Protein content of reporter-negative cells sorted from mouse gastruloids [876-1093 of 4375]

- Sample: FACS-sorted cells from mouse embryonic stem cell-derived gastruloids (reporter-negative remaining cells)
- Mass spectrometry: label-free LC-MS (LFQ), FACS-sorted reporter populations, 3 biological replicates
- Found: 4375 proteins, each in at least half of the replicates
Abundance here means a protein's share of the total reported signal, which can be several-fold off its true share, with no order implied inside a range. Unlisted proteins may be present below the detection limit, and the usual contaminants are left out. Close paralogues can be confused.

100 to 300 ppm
- Aarsd1 (Alanyl-tRNA editing protein Aarsd1)
- Acad9 (Complex I assembly factor ACAD9, mitochondrial)
- Aco1 (Cytoplasmic aconitate hydratase)
- Actr1a (Alpha-centractin)
- Actr2 (Actin-related protein 2)
- Adprh (ADP-ribosylhydrolase ARH1)
- Agps (Alkyldihydroxyacetonephosphate synthase, peroxisomal)
- Aifm1 (Apoptosis-inducing factor 1, mitochondrial)
- Akr1a1 (Aldo-keto reductase family 1 member A1)
- Anapc1 (Anaphase-promoting complex subunit 1)
- Anxa6 (Annexin)
- Ap1m1 (AP-1 complex subunit mu-1)
- Aprt (Adenine phosphoribosyltransferase)
- Aqr (RNA helicase aquarius)
- Arf4 (ADP-ribosylation factor 4)
- Arglu1 (Arginine and glutamate-rich protein 1)
- Arid1a (AT-rich interactive domain-containing protein 1A)
- Arpc4 (Actin-related protein 2/3 complex subunit 4)
- Atad3a (ATPase family AAA domain-containing protein 3A)
- Bag6 (Large proline-rich protein BAG6)
- Brix1 (Ribosome biogenesis protein BRX1 homolog)
- Bsg (Basigin)
- Btaf1 (B-TFIID TATA-box binding protein associated factor 1)
- C1qbp (Complement component 1 Q subcomponent-binding protein, mitochondrial)
- Ca2 (Carbonic anhydrase 2)
- Carm1 (Histone-arginine methyltransferase CARM1)
- Cbx1 (Chromobox protein homolog 1)
- Ccar1 (Cell division cycle and apoptosis regulator protein 1)
- Cdv3 (Protein CDV3)
- Cebpz (CCAAT/enhancer-binding protein zeta)
- Cherp (Calcium homeostasis endoplasmic reticulum protein)
- Ckap5 (Cytoskeleton-associated protein 5)
- Clasp1 (CLIP-associating protein 1)
- Cluh (Clustered mitochondria protein homolog)
- Cops5 (COP9 signalosome complex subunit 5)
- Cpsf1 (Cleavage and polyadenylation specificity factor subunit 1)
- Ctnnbl1 (Beta-catenin-like protein 1)
- Ctsd (Cathepsin D)
- Cttn (Src substrate cortactin)
- Cul2 (Cullin-2)
- Cyfip1 (Cytoplasmic FMR1-interacting protein 1)
- Dazap1 (DAZ-associated protein 1)
- Dbnl (Drebrin-like protein)
- Dctn2 (Dynactin subunit 2)
- Ddx23 (Probable ATP-dependent RNA helicase DDX23)
- Ddx39a (ATP-dependent RNA helicase DDX39A)
- Ddx56 (Probable ATP-dependent RNA helicase DDX56)
- Dis3 (Exosome complex exonuclease RRP44)
- Dnajc2 (DnaJ homolog subfamily C member 2)
- Dnajc9 (DnaJ homolog subfamily C member 9)
- Dpysl5 (Dihydropyrimidinase-related protein 5)
- Dtymk (Thymidylate kinase)
- Dync1li1 (Cytoplasmic dynein 1 light intermediate chain 1)
- Ebna1bp2 (Probable rRNA-processing protein EBP2)
- Edf1 (Endothelial differentiation-related factor 1)
- Eif2b5 (Translation initiation factor eIF2B subunit epsilon)
- Eif4e (Eukaryotic translation initiation factor 4E)
- Eif5 (Eukaryotic translation initiation factor 5)
- Elob (Elongin-B)
- Esd (S-formylglutathione hydrolase)
- Etfb (Electron transfer flavoprotein subunit beta)
- Ewsr1 (RNA-binding protein EWS)
- Fam98b (Protein FAM98B)
- Get3 (ATPase GET3)
- Grsf1 (G-rich sequence factor 1)
- Grwd1 (Glutamate-rich WD repeat-containing protein 1)
- Gsr (Glutathione reductase, mitochondrial)
- Gstp1 (Glutathione S-transferase P 1)
- H2aj/Hist1h2ap/Hist1h2ao/… (Histone H2A.J)
- Hdgf (Hepatoma-derived growth factor)
- Hip1 (Huntingtin-interacting protein 1)
- Hmgn5 (High mobility group nucleosome-binding domain-containing protein 5)
- Hnrnpul1 (Heterogeneous nuclear ribonucleoprotein U-like protein 1)
- Hsd17b4 (Peroxisomal multifunctional enzyme type 2)
- Idh3b (Isocitrate dehydrogenase)
- Ift172 (Intraflagellar transport protein 172 homolog)
- Igf2bp2 (Insulin-like growth factor 2 mRNA-binding protein 2)
- Impa1 (Inositol monophosphatase 1)
- Impact (Protein IMPACT)
- Ints3 (Integrator complex subunit 3)
- Isyna1 (Inositol-3-phosphate synthase 1)
- Itpa (Inosine triphosphate pyrophosphatase)
- Kdm1a (Lysine-specific histone demethylase 1A)
- Larp7 (La-related protein 7)
- Las1l (Ribosomal biogenesis protein LAS1L)
- Lmnb2 (Lamin-B2)
- Lrrc47 (Leucine-rich repeat-containing protein 47)
- Luc7l3 (Luc7-like protein 3)
- Lyar (Cell growth-regulating nucleolar protein)
- Lypla1 (Acyl-protein thioesterase 1)
- Macf1 (Actin cross-linking family 7)
- Mad2l1 (Mitotic spindle assembly checkpoint protein MAD2A)
- Manf (Mesencephalic astrocyte-derived neurotrophic factor)
- Mrpl13 (Large ribosomal subunit protein uL13m)
- Mtch2 (Mitochondrial carrier homolog 2)
- Naa50 (N-alpha-acetyltransferase 50)
- Napa (Alpha-soluble NSF attachment protein)
- Ncam1 (Neural cell adhesion molecule 1)
- Ncapg (Non-SMC condensin I complex, subunit G)
- Ndufa10 (NADH dehydrogenase [ubiquinone] 1 alpha subcomplex subunit 10, mitochondrial)
- Ndufa4 (Cytochrome c oxidase subunit NDUFA4)
- Ndufa9 (NADH dehydrogenase [ubiquinone] 1 alpha subcomplex subunit 9, mitochondrial)
- Ndufv1 (NADH dehydrogenase [ubiquinone] flavoprotein 1, mitochondrial)
- Nherf1 (Na(+)/H(+) exchange regulatory cofactor NHE-RF1)
- Nifk (MKI67 FHA domain-interacting nucleolar phosphoprotein)
- Nisch (Nischarin)
- Nle1 (Notchless protein homolog 1)
- Nmral1 (NmrA-like family domain-containing protein 1)
- Noc2l (Nucleolar complex protein 2 homolog)
- Nol9 (Polynucleotide 5'-hydroxyl-kinase NOL9)
- Nop14 (Nucleolar protein 14)
- Nop16 (Nucleolar protein 16)
- Nrdc (Nardilysin)
- Nsdhl (Sterol-4-alpha-carboxylate 3-dehydrogenase, decarboxylating)
- Nufip2 (FMR1-interacting protein NUFIP2)
- Nup107 (Nuclear pore complex protein Nup107)
- Nup214 (Nuclear pore complex protein Nup214)
- Nvl (Nuclear valosin-containing protein-like)
- Pafah1b3 (Platelet-activating factor acetylhydrolase IB subunit alpha1)
- Pak2 (Serine/threonine-protein kinase PAK 2)
- Pdap1 (28 kDa heat- and acid-stable phosphoprotein)
- Pgrmc1 (Membrane-associated progesterone receptor component 1)
- Pitpnb (Phosphatidylinositol transfer protein beta isoform)
- Plec (Plectin)
- Plin3 (Perilipin-3)
- Plrg1 (Pleiotropic regulator 1)
- Pls3 (Plastin-3)
- Ppp2r2a (Serine/threonine-protein phosphatase 2A 55 kDa regulatory subunit B alpha isoform)
- Ppp4r3a (Serine/threonine-protein phosphatase 4 regulatory subunit 3A)
- Prpf3 (U4/U6 small nuclear ribonucleoprotein Prp3)
- Prpf4 (U4/U6 small nuclear ribonucleoprotein Prp4)
- Prpsap1 (Phosphoribosyl pyrophosphate synthase-associated protein 1)
- Prpsap2 (Phosphoribosyl pyrophosphate synthase-associated protein 2)
- Psme4 (Proteasome activator complex subunit 4)
- Psmg1 (Proteasome assembly chaperone 1)
- Qdpr (Dihydropteridine reductase)
- Rab10 (Ras-related protein Rab-10)
- Rab14 (Ras-related protein Rab-14)
- Rab2a (Ras-related protein Rab-2A)
- Rab5c (Ras-related protein Rab-5C)
- Rad50 (DNA repair protein RAD50)
- Ranbp3 (Ran-binding protein 3)
- Rap1b (Ras-related protein Rap-1b)
- Raver1 (Ribonucleoprotein PTB-binding 1)
- Rbm25 (RNA-binding protein 25)
- Rbm28 (RNA-binding protein 28)
- Rfc2 (Replication factor C subunit 2)
- Rfc3 (Replication factor C subunit 3)
- Rnh1 (Ribonuclease inhibitor)
- Rpa2 (Replication protein A 32 kDa subunit)
- Rpf2 (Ribosome production factor 2 homolog)
- Rpl22l1 (Ribosomal protein eL22-like 1)
- Rrm2 (Ribonucleoside-diphosphate reductase subunit M2)
- Rrp9 (U3 small nucleolar RNA-interacting protein 2)
- Rrs1 (Ribosome biogenesis regulatory protein homolog)
- Samhd1 (Deoxynucleoside triphosphate triphosphohydrolase SAMHD1)
- Sart1 (U4/U6.U5 tri-snRNP-associated protein 1)
- Sart3 (Spliceosome associated factor 3, U4/U6 recycling protein)
- Sdhb (Succinate dehydrogenase [ubiquinone] iron-sulfur subunit, mitochondrial)
- Sec23b (Protein transport protein Sec23B)
- Sec61b (Protein transport protein Sec61 subunit beta)
- Sf3a2 (Splicing factor 3A subunit 2)
- Sgta (Small glutamine-rich tetratricopeptide repeat-containing protein alpha)
- Sin3a (Paired amphipathic helix protein Sin3a)
- Slc2a3 (Solute carrier family 2, facilitated glucose transporter member 3)
- Smpd4 (Sphingomyelin phosphodiesterase 4)
- Snrnp40 (U5 small nuclear ribonucleoprotein 40 kDa protein)
- Snrpb2 (U2 small nuclear ribonucleoprotein B'')
- Snx2 (Sorting nexin-2)
- Snx5 (Sorting nexin-5)
- Spr (Sepiapterin reductase)
- Srpk1 (SRSF protein kinase 1)
- Ssr1 (Translocon-associated protein subunit alpha)
- Stt3a (Dolichyl-diphosphooligosaccharide--protein glycosyltransferase subunit STT3A)
- Suclg1 (Succinate--CoA ligase [ADP/GDP-forming] subunit alpha, mitochondrial)
- Suclg2 (Succinate--CoA ligase [GDP-forming] subunit beta, mitochondrial)
- Surf4 (Surfeit locus protein 4)
- Tbca (Tubulin-specific chaperone A)
- Tbl3 (Transducin beta-like protein 3)
- Tecr (Very-long-chain enoyl-CoA reductase)
- Thumpd1 (THUMP domain-containing protein 1)
- Timm50 (Mitochondrial import inner membrane translocase subunit TIM50)
- Tjp1 (Tight junction protein 1)
- Tjp2 (Tight junction protein 2)
- Tma7 (Translation machinery-associated protein 7)
- Tnpo3 (Transportin-3)
- Tomm22 (Mitochondrial import receptor subunit TOM22 homolog)
- Tomm40 (Mitochondrial import receptor subunit TOM40 homolog)
- Tpd52l2 (Tumor protein D54)
- Tpm4 (Tropomyosin alpha-4 chain)
- Trip12 (E3 ubiquitin-protein ligase TRIP12)
- Tsr1 (Pre-rRNA-processing protein TSR1 homolog)
- Ttll12 (Tubulin--tyrosine ligase-like protein 12)
- Txndc5 (Thioredoxin domain-containing protein 5)
- Ubap2 (Ubiquitin-associated protein 2)
- Ube2d3 (Ubiquitin-conjugating enzyme E2 D3)
- Ube2k (Ubiquitin-conjugating enzyme E2 K)
- Ube2o ((E3-independent) E2 ubiquitin-conjugating enzyme UBE2O)
- Ube2z (Ubiquitin-conjugating enzyme E2 Z)
- Ubqln4 (Ubiquilin-4)
- Ubxn1 (UBX domain-containing protein 1)
- Uchl1 (Ubiquitin carboxyl-terminal hydrolase isozyme L1)
- Uchl5 (Ubiquitin carboxyl-terminal hydrolase isozyme L5)
- Uqcrfs1 (Cytochrome b-c1 complex subunit Rieske, mitochondrial)
- Usp10 (Ubiquitin carboxyl-terminal hydrolase 10)
- Usp14 (Ubiquitin carboxyl-terminal hydrolase 14)
- Utp18 (U3 small nucleolar RNA-associated protein 18 homolog)
- Vapa (Vesicle-associated membrane protein-associated protein A)
- Vdac3 (Non-selective voltage-gated ion channel VDAC3)
- Wbp11 (WW domain-binding protein 11)
- Wdhd1 (WD repeat and HMG-box DNA-binding protein 1)
- Wdr18 (WD repeat-containing protein 18)
- Wdr3 (WD repeat-containing protein 3)
- Wdr75 (WD repeat-containing protein 75 second beta-propeller domain-containing protein)
- Wdr77 (Methylosome protein WDR77)
- Xrn2 (5'-3' exoribonuclease 2)
- Ythdf3 (YTH domain-containing family protein 3)
- Zswim4 (Zinc finger SWIM domain-containing protein 4)